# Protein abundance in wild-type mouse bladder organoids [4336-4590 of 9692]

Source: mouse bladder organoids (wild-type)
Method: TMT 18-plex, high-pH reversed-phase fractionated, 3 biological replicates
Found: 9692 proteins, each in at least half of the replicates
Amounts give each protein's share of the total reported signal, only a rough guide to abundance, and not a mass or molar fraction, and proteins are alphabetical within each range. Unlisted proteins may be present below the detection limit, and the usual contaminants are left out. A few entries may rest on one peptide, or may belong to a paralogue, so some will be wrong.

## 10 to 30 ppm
RIKEN cDNA 2200002D01 gene (2200002D01Rik); Protein AAR2 homolog (Aar2); Phosphatidylserine lipase ABHD16A (Abhd16a); Tyrosine-protein kinase ABL1 (Abl1); Ankyrin repeat- and BTB/POZ domain-containing protein 3 (Abtb3); Acyl-CoA-binding domain-containing protein 6 (Acbd6); ADP-dependent glucokinase (Adpgk); Aldo-keto reductase family 1 member C13 (Akr1c13); 5-aminolevulinate synthase (Alas1); Chitobiosyldiphosphodolichol beta-mannosyltransferase (Alg1); Angiomotin-like protein 1 (Amotl1); Ankyrin repeat domain 35 (Ankrd35); AP-1 complex subunit gamma-like 2 (Ap1g2); Arf-GAP with Rho-GAP domain, ANK repeat and PH domain-containing protein 2 (Arap2); Arginyl-tRNA--protein transferase 1 (Ate1); V-type proton ATPase subunit S1 (Atp6ap1); V-type proton ATPase 16 kDa proteolipid subunit c (Atp6v0c); Probable phospholipid-transporting ATPase IIB (Atp9b); Methylglutaconyl-CoA hydratase, mitochondrial (Auh); B-cell lymphoma/leukemia 11B (Bcl11b); Calcium/calmodulin-dependent protein kinase IV (Camk4); Protein CASC3 (Casc3); Core-binding factor subunit beta (Cbfb); Chromobox protein homolog 5 (Cbx5); Coiled-coil domain-containing protein 134 (Ccdc134).
Coiled-coil domain-containing protein 86 (Ccdc86); Cyclin-H (Ccnh); CD81 antigen (Cd81); Anaphase-promoting complex subunit CDC26 (Cdc26); Cdc42 effector protein 4 (Cdc42ep4); Cyclin-dependent kinase 19 (Cdk19); Ceramide synthase 6 (Cers6); Charged multivesicular body protein 7 (Chmp7); Chromatin accessibility complex protein 1 (Chrac1); Cyclin-dependent kinases regulatory subunit 1 (Cks1b); Chloride channel protein (Clcn3); Dual specificity protein kinase CLK3 (Clk3); Clusterin-associated protein 1 (Cluap1); Collagen alpha-1(XII) chain (Col12a1); COP9 signalosome complex subunit 8 (Cops8); Cytochrome c oxidase subunit 6A1, mitochondrial (Cox6a1); Cytoplasmic polyadenylation element-binding protein 4 (Cpeb4); Copine-2 (Cpne2); Cryptochrome-1 (Cry1); Cleavage stimulation factor subunit 1 (Cstf1); Di-N-acetylchitobiase (Ctbs); Protein CUSTOS (Custos); Deubiquitinating enzyme CYLD (Cyld); Sterol 26-hydroxylase, mitochondrial (Cyp27a1); Uncharacterized protein C6orf47 homolog (D17h6s53e).
Aspartate--tRNA ligase, mitochondrial (Dars2); Deoxycytidylate deaminase (Dctd); DET1- and DDB1-associated protein 1 (Dda1); ATP-dependent RNA helicase DDX51 (Ddx51); ATP-dependent RNA helicase DDX55 (Ddx55); 7-dehydrocholesterol reductase (Dhcr7); Deoxyhypusine hydroxylase (Dohh); Docking protein 1 (Dok1); Protein DOP1B (Dop1b); Diphthine methyltransferase (Dph7); Dr1-associated corepressor (Drap1); Desmoglein-2 (Dsg2); Dual specificity protein phosphatase (Dusp3); Dual specificity protein phosphatase 7 (Dusp7); Eukaryotic translation initiation factor 2 subunit 3, Y-linked (Eif2s3y); Eukaryotic translation initiation factor 4E type 3 (Eif4e3); ETS-related transcription factor Elf-1 (Elf1); ELMO domain-containing protein 2 (Elmod2); ER membrane protein complex subunit 4 (Emc4); Ribosomal RNA small subunit methyltransferase NEP1 (Emg1); BRCA2-interacting transcriptional repressor EMSY (Emsy); Band 4.1-like protein 5 (Epb41l5); DNA repair endonuclease XPF (Ercc4); Exosome complex component RRP40 (Exosc3); Exostosin-2 (Ext2).
Eyes absent homolog (Eya3); Protein FAM98A (Fam98a); F-box only protein 11 (Fbxo11); F-box only protein 38 (Fbxo38); Squalene synthase (Fdft1); Forkhead box protein P4 (Foxp4); Intron Large complex component GCFC2 (Gcfc2); Glucose-induced degradation protein 8 homolog (Gid8); mRNA export factor GLE1 (Gle1); Predicted gene 45785 (Gm45785); Protein GPR107 (Gpr107); Growth factor receptor-bound protein 7 (Grb7); Glutamate-rich WD repeat-containing protein 1 (Grwd1); HAUS augmin-like complex subunit 1 (Haus1); HCLS1-associated protein X-1 (Hax1); HEAT repeat-containing protein 6 (Heatr6); Methyltransferase HEMK2 (Hemk2); Adenosine 5'-monophosphoramidase HINT2 (Hint2); Hmgn2 protein (Hmgn2); Isoamyl acetate-hydrolyzing esterase 1 homolog (Iah1); Intermediate filament family orphan 2 (Iffo2); Interferon-activable protein 202 (Ifi202); Intraflagellar transport protein 22 homolog (Ift22); Interleukin-6 receptor subunit beta (Il6st); Inositol polyphosphate 1-phosphatase (Inpp1).
Integrator complex subunit 10 (Ints10); Interferon-stimulated gene 20 kDa protein (Isg20); Integral membrane protein 2B (Itm2b); Histone acetyltransferase KAT8 (Kat8); Lysine-specific demethylase 4A (Kdm4a); Histone-lysine N-methyltransferase 2B (Kmt2b); L-2-hydroxyglutarate dehydrogenase, mitochondrial (L2hgdh); Leucine carboxyl methyltransferase 1 (Lcmt1); RNA polymerase-associated protein LEO1 (Leo1); Leucine-rich repeat and WD repeat-containing protein 1 (LRWD1); U6 snRNA-associated Sm-like protein LSm7 (Lsm7); m-AAA protease-interacting protein 1, mitochondrial (Maip1); Microtubule-associated proteins 1A/1B light chain 3B (Map1lc3b); Dual specificity mitogen-activated protein kinase kinase 6 (Map2k6); Mitogen-activated protein kinase kinase kinase 3 (Map3k3); Mitogen-activated protein kinase 7 (Mapk7); Protein MB21D2 (Mb21d2); Mutated in colorectal cancers (Mcc); Multiple coagulation factor deficiency protein 2 homolog (Mcfd2); Mediator of RNA polymerase II transcription subunit 16 (Med16); Methyltransferase-like 27 (Mettl27); N(6)-adenosine-methyltransferase catalytic subunit METTL3 (Mettl3); [F-actin]-monooxygenase MICAL2 (Mical2); Ubiquitin carboxyl-terminal hydrolase MINDY-3 (Mindy3); E3 ubiquitin-protein ligase makorin-2 (Mkrn2).
Meiotic nuclear division protein 1 homolog (Mnd1); Myelin protein zero-like protein 2 (Mpzl2); MRG/MORF4L-binding protein (Mrgbp); 39S ribosomal protein L20, mitochondrial (Mrpl20); Myocardin-related transcription factor A (Mrtfa); Macrophage-stimulating protein receptor (Mst1r); Microtubule cross-linking factor 2 (Mtcl2); Myotubularin (Mtm1); Phosphatidylinositol-3-phosphate phosphatase (Mtmr3); Microtubule-associated tumor suppressor 1 homolog (Mtus1); Unconventional myosin-X (Myo10); SOSS complex subunit B1 (Nabp2); Nucleus accumbens-associated protein 1 (Nacc1); Adaptin ear-binding coat-associated protein 1 (Necap1); Glioblastoma amplified sequence (Nipsnap2); Protein NipSnap homolog 3B (Nipsnap3b); N-myc-interactor (Nmi); Nucleolar protein 10 (Nol10); Glucocorticoid receptor (Nr3c1); 5'-nucleotidase domain-containing protein 3 (Nt5dc3); Origin recognition complex subunit 1 (Orc1); Oxysterol-binding protein-related protein 1 (Osbpl1a); Oxysterol-binding protein-related protein 5 (Osbpl5); Deubiquitinase OTUD6B (Otud6b); Prolyl 3-hydroxylase 2 (P3h2).
Protein-arginine deiminase type-2 (Padi2); Partitioning defective 6 homolog beta (Pard6b); Polycomb group RING finger protein 2 (Pcgf2); PCI domain-containing protein 2 (Pcid2); Peroxisomal assembly protein PEX3 (Pex3); Peroxisomal targeting signal 1 receptor (Pex5); Profilin-2 (Pfn2); Glucose 1,6-bisphosphate synthase (Pgm2l1); PHD finger protein 6 (Phf6); Pleckstrin homology-like domain family A member 1 (Phlda1); Phosphatidylinositol 4,5-bisphosphate 3-kinase catalytic subunit beta isoform (Pik3cb); Membrane-associated phosphatidylinositol transfer protein 1 (Pitpnm1); Phosphoinositide phospholipase C (Plch1); Pleckstrin homology domain-containing family A member 1 (Plekha1); Perilipin-2 (Plin2); Protein POF1B (Pof1b); DNA-directed RNA polymerase II subunit RPB7 (Polr2g); DNA-directed RNA polymerase III subunit RPC2 (Polr3b); Serine/threonine-protein phosphatase (Ppp3cb); Serine/threonine-protein phosphatase 4 catalytic subunit (Ppp4c); Pre-mRNA-splicing factor 18 (Prpf18); Pre-mRNA-splicing factor 38B (Prpf38b); Pentatricopeptide repeat-containing protein 2, mitochondrial (Ptcd2); Phosphatidylserine synthase 1 (Ptdss1); Putative peptidyl-tRNA hydrolase PTRHD1 (Ptrhd1).
UPF0235 protein C15orf40 homolog (Q9CRC3); Glutamyl-tRNA(Gln) amidotransferase subunit A, mitochondrial (Qrsl1); R3H domain-containing 1 (R3hdm1); Ras-related protein Rab-4B (Rab4b); RNA-binding protein 42 (Rbm42); RING-type E3 ubiquitin transferase (Rc3h1); E3 ubiquitin-protein ligase RLIM (Rlim); Ribonuclease H2 subunit C (Rnaseh2c); Putative RNA polymerase II subunit B1 CTD phosphatase Rpap2 (Rpap2); Large ribosomal subunit protein uL30-like 1 (Rpl7l1); Ribosomal RNA-processing protein 8 (Rrp8); Protein RUFY3 (Rufy3); Sterile alpha motif domain-containing protein 9-like (Samd9l); SAP30-binding protein (Sap30bp); SR-related and CTD-associated factor 4 (Scaf4); Sterol regulatory element-binding protein cleavage-activating protein (Scap); Protein SCO2 homolog, mitochondrial (Sco2); Septin-6 (Septin6); SEC14 domain and spectrin repeat-containing protein 1 (Sestd1); Splicing factor 3B subunit 6 (Sf3b6); SH3 domain-binding glutamic acid-rich-like protein (Sh3bgrl2); Urea transporter 1 (Slc14a1); Zinc transporter 7 (Slc30a7); Acetyl-coenzyme A transporter 1 (Slc33a1); Nucleotide sugar transporter SLC35D1 (Slc35d1).
Cystine/glutamate transporter (Slc7a11); Stromal membrane-associated protein 2 (Smap2); SNARE-associated protein Snapin (Snapin); Sorting nexin-17 (Snx17); Kunitz-type protease inhibitor 1 (Spint1); sp[12]; Serine/arginine-rich splicing factor 9 (Srsf9); StAR-related lipid transfer protein 5 (Stard5); Stefin-3 (Stfa3); Protein TANC2 (Tanc2); Transmembrane anterior posterior transformation protein 1 (Tapt1); TBC1 domain family member 23 (Tbc1d23); TBC domain-containing protein kinase-like protein (Tbck); Transducin beta-like protein 3 (Tbl3); T-complex protein 11-like protein 1 (Tcp11l1); Telomeric repeat-binding factor (Terf2); THO complex subunit 5 homolog (Thoc5); Serine/threonine-protein kinase tousled-like 2 (Tlk2); Transmembrane protein 156 (Tmem156); Transmembrane protein 230 (Tmem230); Transmembrane protein 245 (Tmem245); Transmembrane protease serine 11B-like protein (Tmprss11b); Thymosin beta-10 (Tmsb10); Non-receptor tyrosine-protein kinase TNK1 (Tnk1); Mitochondrial import receptor subunit TOM22 homolog (Tomm22).
TRAF3-interacting protein 1 (Traf3ip1); Transcription intermediary factor 1-alpha (Trim24); Tetratricopeptide repeat protein 4 (Ttc4); Tetratricopeptide repeat protein 7A (Ttc7a); Non-receptor tyrosine-protein kinase TYK2 (Tyk2); S-adenosyl-L-methionine-dependent tRNA 4-demethylwyosine synthase TYW1 (Tyw1); tRNA wybutosine-synthesizing protein 5 (Tyw5); Ubiquitin-associated domain-containing protein 1 (Ubac1); Ubiquitin-conjugating enzyme E2 E2 (Ube2e2); Ubiquitin-conjugating enzyme E2 J1 (Ube2j1); Ubiquitin-like protein 7 (Ubl7); Uridine-cytidine kinase 2 (Uck2); Vesicle-associated membrane protein 3 (Vamp3); Vezatin (Vezt); Protein virilizer homolog (Virma); Vacuolar protein sorting-associated protein 72 homolog (Vps72); Serine/threonine-protein kinase VRK2 (Vrk2); WD repeat-containing protein 13 (Wdr13); WD repeat-containing protein 62 (Wdr62); WD repeat-containing protein 91 (Wdr91); WD and tetratricopeptide repeats protein 1 (Wdtc1); NEDD4-like E3 ubiquitin-protein ligase WWP2 (Wwp2); Protein YIPF3 (Yipf3); Zinc finger and BTB domain-containing 21 (Zbtb21); Palmitoyltransferase ZDHHC17 (Zdhhc17).
Abscission/NoCut checkpoint regulator (Zfyve19); Zinc finger MYM-type protein 4 (Zmym4); Zinc finger protein 593 (Znf593); Zinc finger protein 609 (Znf609); Outer kinetochore KNL1 complex subunit ZWINT (Zwint).